Alpha-acetolactate synthase (alsS), Staphylococcus aureus

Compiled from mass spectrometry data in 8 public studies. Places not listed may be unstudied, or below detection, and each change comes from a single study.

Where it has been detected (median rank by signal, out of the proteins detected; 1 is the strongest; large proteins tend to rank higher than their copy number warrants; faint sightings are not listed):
cultured cells — no. 450 of 1300 (6 studies, 110 to 1000)

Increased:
Stk1 (pknB) disruption vs control sdrE disruption — Staphylococcus aureus USA300 JE2 transposon mutants grown overnight in Todd Hewitt broth — 1.7× (n=4)
crizotinib (0.5x MIC, 1 h) vs untreated — S. aureus Newman cultured in TSB — 1.9× (n=3)
500 µM 2,2-dipyridyl (6 h) vs untreated — Staphylococcus aureus USA300 LAC wild-type cells grown in TSB — 1.9× (n=3)

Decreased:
growth on bovine serum vs growth on BHI — Staphylococcus aureus JE2 (MRSA) cultures grown on agar — 2.6× (n=5)
growth in milk vs growth on BHI — Staphylococcus aureus JE2 (MRSA) cultures grown on agar — 3.5× (n=5)